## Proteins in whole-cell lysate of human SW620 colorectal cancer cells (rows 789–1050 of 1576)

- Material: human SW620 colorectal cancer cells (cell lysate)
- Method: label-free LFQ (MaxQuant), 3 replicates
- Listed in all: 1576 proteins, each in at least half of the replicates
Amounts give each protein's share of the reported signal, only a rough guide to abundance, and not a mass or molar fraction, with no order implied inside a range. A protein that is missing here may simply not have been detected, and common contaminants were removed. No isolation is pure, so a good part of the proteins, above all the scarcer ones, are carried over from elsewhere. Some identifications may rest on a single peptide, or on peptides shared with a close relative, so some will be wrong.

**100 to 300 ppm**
- ACO2
- AGO1 — usual location: cytoplasm and p-body
- AIMP1 — usual location: nucleus and cytoplasm
- ALDH7A1
- ARF6 — usual location: cytoplasm and cytosol
- ASNS
- ATP5PD — usual location: mitochondrion
- ATP6V1A — usual location: cytoplasm and cytosol
- BZW1
- CARHSP1 — usual location: cytoplasm and p-body
- CBFB — usual location: nucleus
- CBX5 — usual location: nucleus and chromosome
- CDV3 — usual location: cytoplasm
- CIAPIN1
- CLUH
- COPE — usual location: cytoplasm and Golgi
- CPSF6
- CRK — usual location: cytoplasm and cell membrane
- CRYZ — usual location: cytoplasm
- DDX42 — usual location: cytoplasm and nucleus
- DLAT
- DLST — usual location: mitochondrion and nucleus
- DNAJA2 — usual location: membrane
- DNM2 — usual location: cytoplasm and cytoskeleton
- ECH1 — usual location: mitochondrion and peroxisome
- ECHS1 — usual location: mitochondrion
- EHD1 — usual location: recycling endosome membrane and early endosome membrane
- EIF3D — usual location: cytoplasm
- EIF3J — usual location: cytoplasm
- EIF3K — usual location: nucleus and cytoplasm
- ERO1A — usual location: endoplasmic reticulum and Golgi
- GRPEL1 — usual location: mitochondrion
- HAT1 — usual location: nucleus and mitochondrion
- HMGB3
- IDE — usual location: cytoplasm and cytosol
- IDH1 — usual location: cytoplasm and cytosol
- IPO4 — usual location: cytoplasm and nucleus
- IRF2BP2 — usual location: cytoplasm and nucleus
- LAP3 — usual location: cytoplasm
- LBR — usual location: nucleus and endoplasmic reticulum
- LRRC47
- MCCC2 — usual location: mitochondrion
- MTA2 — usual location: nucleus
- MTPN — usual location: cytoplasm and nucleus
- MYG1 — usual location: nucleus and nucleoplasm
- NCAPD2 — usual location: nucleus and cytoplasm
- NDUFS1
- OSBP — usual location: cytoplasm and cytosol
- PDLIM5 — usual location: postsynaptic density and presynapse
- PGAM5 — usual location: mitochondrion
- PGRMC1 — usual location: microsome membrane and smooth endoplasmic reticulum membrane
- PNN — usual location: nucleus and cell junction
- PSMD10
- QARS1 — usual location: cytoplasm and cytosol
- RTRAF — usual location: nucleus and cytoplasm
- SAE1
- SERPINB6
- SMARCC2
- SRSF9 — usual location: nucleus
- STK24
- STT3A — usual location: endoplasmic reticulum
- SYK — usual location: cell membrane and cytoplasm
- TAF15 — usual location: nucleus and cytoplasm
- TMX1 — usual location: endoplasmic reticulum and mitochondrion
- TRMT112
- UBA2 — usual location: cytoplasm and nucleus
- UBAP2L
- UGDH
- UQCRC1 — usual location: mitochondrion
- VASP — usual location: cytoplasm and cytoskeleton

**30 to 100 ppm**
- AASDHPPT — usual location: cytoplasm and cytosol
- ABCF2
- ACSL4 — usual location: mitochondrion and peroxisome
- ACTL6A — usual location: nucleus
- ACTR1A — usual location: cytoplasm and cytoskeleton
- ADH5 — usual location: cytoplasm
- AKR1B1 — usual location: cytoplasm
- ANXA1 — usual location: nucleus and cytoplasm
- AP2M1
- ARF5 — usual location: Golgi and cytoplasm
- ARL3 — usual location: Golgi and cytoplasm
- ATP5L
- ATXN10 — usual location: cytoplasm and perinuclear region
- BANF1 — usual location: nucleus and chromosome
- BCAP31 — usual location: endoplasmic reticulum
- BLVRA — usual location: cytoplasm and cytosol
- BOLA2 — usual location: cytoplasm and nucleus
- BZW2
- CARS
- CAST
- CAVIN1 — usual location: membrane and caveola
- CBX1
- CDC5L — usual location: nucleus and cytoplasm
- CHCHD2 — usual location: nucleus and mitochondrion
- CLNS1A — usual location: cytoplasm and cytosol
- CNDP2 — usual location: cytoplasm
- CNN3
- COPS8
- COX5B — usual location: mitochondrion
- CPSF7
- CPT1A — usual location: mitochondrion
- CRKL
- CSNK2B
- CSRP1 — usual location: nucleus
- CTBP2
- CUL4A
- CYB5R3 — usual location: endoplasmic reticulum and mitochondrion
- CYC1 — usual location: mitochondrion
- DAZAP1
- DBI
- DBNL — usual location: cytoplasm and cytoskeleton
- DCTPP1 — usual location: mitochondrion and nucleus
- DDT — usual location: cytoplasm
- DDX18 — usual location: nucleus and nucleolus
- DECR1 — usual location: mitochondrion
- DENR — usual location: cytoplasm
- DIS3 — usual location: cytoplasm and nucleus
- DKFZp686J1372
- DNAJC8 — usual location: nucleus
- DNAJC9 — usual location: nucleus and cytoplasm
- DNM1L — usual location: cytoplasm and cytosol
- DNMT1 — usual location: nucleus
- DTYMK
- ECI1 — usual location: mitochondrion
- EEF1E1 — usual location: cytoplasm and cytosol
- EIF2S2 — usual location: cytoplasm and cytosol
- EIF4E — usual location: cytoplasm and p-body
- ELOB — usual location: nucleus
- EMD — usual location: nucleus
- EPCAM
- EPS8L2 — usual location: cytoplasm and cell projection
- ERP44 — usual location: endoplasmic reticulum
- FAU
- FLOT1 — usual location: cell membrane and endosome
- FLOT2
- FTSJ3 — usual location: nucleus and nucleolus
- G3BP2 — usual location: cytoplasm and stress granule
- GNAI3 — usual location: cytoplasm and cell membrane
- GNL3 — usual location: nucleus and nucleolus
- GNPNAT1 — usual location: Golgi and endosome membrane
- GSR — usual location: mitochondrion and cytoplasm
- GTPBP4 — usual location: nucleus and nucleolus
- H1-0 — usual location: nucleus and chromosome
- HACD3 — usual location: endoplasmic reticulum
- HDLBP — usual location: cytoplasm and nucleus
- HM13 — usual location: endoplasmic reticulum and membrane
- HMGA1 — usual location: nucleus and chromosome
- IDH2 — usual location: mitochondrion
- ILK — usual location: cell junction and focal adhesion
- ISOC1
- IST1 — usual location: cytoplasmic vesicle and cytoplasm
- ITPR2 — usual location: endoplasmic reticulum and cytoplasmic vesicle
- LIN7C — usual location: cell membrane and basolateral cell membrane
- MACROD1 — usual location: nucleus
- MACROH2A2 — usual location: nucleus and chromosome
- MAP2K1 — usual location: cytoplasm and cytoskeleton
- MAPK1 — usual location: cytoplasm and cytoskeleton
- MARCKSL1 — usual location: cytoplasm and cytoskeleton
- MAT2B
- MKI67 — usual location: chromosome and nucleus
- MRPS22
- MRPS34
- MSH2
- MSH6 — usual location: nucleus and chromosome
- MYDGF
- MYL1
- NANS
- NAPA
- NARS1 — usual location: cytoplasm
- NAXE — usual location: mitochondrion and secreted
- NDUFA8 — usual location: mitochondrion
- NDUFS3 — usual location: mitochondrion
- NDUFV2
- NIFK — usual location: nucleus and nucleolus
- NIPSNAP1 — usual location: mitochondrion
- NSFL1C — usual location: nucleus and Golgi
- NUP155 — usual location: nucleus and nuclear pore complex
- OXCT1 — usual location: mitochondrion
- PDCD10 — usual location: cytoplasm and Golgi
- PDHB — usual location: mitochondrion
- PDS5A — usual location: nucleus
- PDXK — usual location: cytoplasm and cytosol
- PES1
- PFDN2 — usual location: nucleus and cytoplasm
- PFKL — usual location: cytoplasm
- PLIN3 — usual location: lipid droplet and endosome membrane
- PREP — usual location: cytoplasm
- PRKAR1A — usual location: cell membrane
- PRPF6 — usual location: nucleus and nucleoplasm
- PSIP1 — usual location: nucleus
- PSMB7 — usual location: cytoplasm and nucleus
- PSMD4
- PSMD5
- PSMF1
- PSPC1 — usual location: nucleus and nucleolus
- PSPH
- PTK7 — usual location: membrane and cell junction
- RAB21 — usual location: endoplasmic reticulum and Golgi
- RAB8A — usual location: cell membrane and Golgi
- RAE1 — usual location: cytoplasm and nucleus
- RALB — usual location: cell membrane and midbody
- RANBP2 — usual location: nucleus and nuclear pore complex
- RBM4 — usual location: nucleus and nucleolus
- RFC2 — usual location: nucleus
- RHEB — usual location: endomembrane system and lysosome
- RNPS1
- RPL36AL — usual location: cytoplasm
- RPL39P5
- RPRD1B — usual location: nucleus
- RPS29 — usual location: cytoplasm and cytosol
- RPS6KA3 — usual location: nucleus and cytoplasm
- S100A13 — usual location: cytoplasm and secreted
- SDHB — usual location: mitochondrion
- SEC13 — usual location: cytoplasmic vesicle and copii-coated vesicle membrane
- SEC22B — usual location: endoplasmic reticulum and Golgi
- SEPTIN11
- SKP1
- SLC16A1 — usual location: cell membrane and basolateral cell membrane
- SLC16A3 — usual location: cell membrane and basolateral cell membrane
- SMARCA4
- SMC3 — usual location: nucleus and chromosome
- SNRNP40 — usual location: nucleus
- SNRNP70 — usual location: nucleus and nucleoplasm
- SNX12 — usual location: membrane
- SPR — usual location: cytoplasm
- SRP9 — usual location: cytoplasm
- SRPRB — usual location: endoplasmic reticulum
- SRRM1
- SSR4 — usual location: endoplasmic reticulum
- STAU1 — usual location: cytoplasm and rough endoplasmic reticulum
- SUCLG1 — usual location: mitochondrion
- SYNE1
- TAOK2 — usual location: cytoplasmic vesicle membrane and cytoplasm
- TECR — usual location: endoplasmic reticulum
- THOP1 — usual location: cytoplasm
- THYN1 — usual location: nucleus
- TIMM50 — usual location: mitochondrion and nucleus
- TJP2 — usual location: cell junction and adherens junction
- TMED9 — usual location: endoplasmic reticulum and Golgi
- TMOD3 — usual location: cytoplasm and cytoskeleton
- TOMM70 — usual location: mitochondrion
- TST — usual location: mitochondrion
- TUBA1A — usual location: cytoplasm and cytoskeleton
- TXNDC12 — usual location: endoplasmic reticulum
- U2SURP — usual location: nucleus
- UBA6
- UBE2M
- UBXN1
- UQCRC2
- USO1 — usual location: cytoplasm and cytosol
- USP7 — usual location: nucleus and cytoplasm
- VAPB — usual location: endoplasmic reticulum
- VPS26A — usual location: cytoplasm and endosome membrane
- VPS29
- VPS4A — usual location: late endosome membrane and midbody
- VSNL1
- VTA1 — usual location: cytoplasm and endosome membrane
- WDR77 — usual location: nucleus and cytoplasm
- YKT6 — usual location: cytoplasm and cytosol
- ZC3HAV1 — usual location: cytoplasm and nucleus
- ZNF207
- ZYX — usual location: cytoplasm and cytoskeleton